## Veillonella parvula cell lipids: lactate plus nitrate versus lactate alone

Veillonella parvula relies on lactate for carbon and energy and can respire nitrate under anaerobic conditions. A xanthine dehydrogenase-disrupted strain (SKV38 xdh::cat) was grown anaerobically in a yeast extract and casein digest medium with lactate, with or without added nitrate, and cell lipids were measured by reversed-phase LC-MS in positive mode. This comparison isolates the effect of adding nitrate to lactate-grown cells.

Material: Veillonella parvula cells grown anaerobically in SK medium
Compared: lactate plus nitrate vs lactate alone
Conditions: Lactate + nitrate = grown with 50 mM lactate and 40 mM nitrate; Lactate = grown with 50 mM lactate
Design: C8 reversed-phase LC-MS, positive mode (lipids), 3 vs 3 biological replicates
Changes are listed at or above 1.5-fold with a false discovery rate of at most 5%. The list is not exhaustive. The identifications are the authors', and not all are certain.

Of 70 compounds compared, 11 were higher and none lower in “Lactate + nitrate” than in “Lactate”.

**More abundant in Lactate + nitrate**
DG 38:2; 10-fold, 3/3 agree
DG 36:1; 4.3-fold, 3/3 agree
DG 36:2; 2.8-fold, 3/3 agree
DG 35:1; 2.7-fold, 3/3 agree
DG 34:3; 2.5-fold, 3/3 agree
PE 36:1; 2.5-fold, 3/3 agree
DG 34:1; 2.3-fold, 3/3 agree
PE P-36:1 or PE O-36:2; 2-fold, 3/3 agree
DG 34:2; 1.7-fold, 3/3 agree
DG 35:2; 1.5-fold, 3/3 agree
DG 32:0; 1.5-fold, 3/3 agree

All of the changes are increases, and nearly all are diacylglycerols, with DG 38:2 rising most strongly; PE 36:1 and an ether or plasmalogen PE also go up. Cells grown on nitrate without lactate show much of the same shift, which points to nitrate as the driver.